## Coq6 (Ubiquinone biosynthesis monooxygenase COQ6, mitochondrial) in Drosophila melanogaster

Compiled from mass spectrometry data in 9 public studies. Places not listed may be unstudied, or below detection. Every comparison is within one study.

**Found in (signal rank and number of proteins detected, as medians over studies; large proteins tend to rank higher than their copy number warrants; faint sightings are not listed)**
flight muscle — rank 810 of 2200 (1 study)
S2R+ cells — rank 1300 of 4200 (1 study)
whole body — rank 2000 of 4900 (2 studies, 1900 to 2000)
testis — rank 2200 of 5700 (1 study)
head — rank 2300 of 5300 (3 studies, 2000 to 2400)
prepupa — rank 3500 of 6900 (1 study)

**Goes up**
dissected guts of adult male Drosophila melanogaster; P. entomophila infection (6 h) vs uninfected: 1.6-fold (n=5)
dissected guts of adult male Drosophila melanogaster; P. entomophila infection (16 h) vs uninfected: 1.9-fold (n=5)
dissected guts of adult female Drosophila melanogaster; P. entomophila infection (16 h) vs uninfected: 3-fold (n=5)